Polar metabolites in left ventricular myocardium of women with ischaemic cardiomyopathy versus female donor hearts

Left ventricular tissue was taken from women with ischaemic cardiomyopathy at heart transplantation and from structurally normal donor hearts that were procured but not transplanted. All samples were snap-frozen in the operating theatre and stored in liquid nitrogen-cooled conditions. Hydrophilic metabolites were measured by targeted LC-MS/MS in negative ion mode. Ischaemic cardiomyopathy is heart failure that follows coronary artery disease and myocardial infarction.

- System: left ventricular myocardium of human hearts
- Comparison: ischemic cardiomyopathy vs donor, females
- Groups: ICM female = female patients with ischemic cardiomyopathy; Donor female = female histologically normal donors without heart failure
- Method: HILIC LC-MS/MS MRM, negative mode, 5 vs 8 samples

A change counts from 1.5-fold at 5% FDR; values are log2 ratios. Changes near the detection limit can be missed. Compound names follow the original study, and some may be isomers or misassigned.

Of 63 compounds compared, none was higher and 1 lower in “ICM female” than in “Donor female”.

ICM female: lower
Riboflavin 5'-phosphate: -1.6, 5/5 agree, q=0.0009.

Riboflavin 5'-phosphate (flavin mononucleotide) is lower in the failing hearts. FMN is the flavin cofactor of mitochondrial complex I and of many flavoprotein oxidoreductases. The controls are organ donors rather than treated heart-failure patients, so differences in medication and procurement may contribute to any metabolite difference.